## Caenorhabditis elegans Yeast PRP (Splicing factor) related (prp-38)

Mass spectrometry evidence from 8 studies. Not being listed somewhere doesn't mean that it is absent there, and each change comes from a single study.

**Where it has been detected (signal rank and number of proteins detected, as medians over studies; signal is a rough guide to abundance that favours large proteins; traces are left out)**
* whole animal — no. 3200 of 5500 (2 studies, 3100 to 3400)
* whole organism — no. 3300 of 5100 (3 studies, 1500 to 3400)
* young adult — no. 3600 of 5400 (1 study)

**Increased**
* day 6 vs day 0, wild type — insoluble protein aggregates from Caenorhabditis elegans — 1.5-fold (n=3)
* tif-1A RNAi vs control RNAi at adult day 12 — whole adult Caenorhabditis elegans worms fed E. coli HT115 — 1.5-fold (n=5)